B2R841 Serine/threonine-protein kinase PLK in Homo sapiens

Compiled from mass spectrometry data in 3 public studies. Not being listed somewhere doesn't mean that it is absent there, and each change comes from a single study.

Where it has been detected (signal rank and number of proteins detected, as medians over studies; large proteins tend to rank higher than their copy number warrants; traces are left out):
• T24 cells; #2000 of 5700 (1 study)
• T2 cells; #2100 of 4700 (1 study)
• AML cells; #2800 of 5700 (1 study)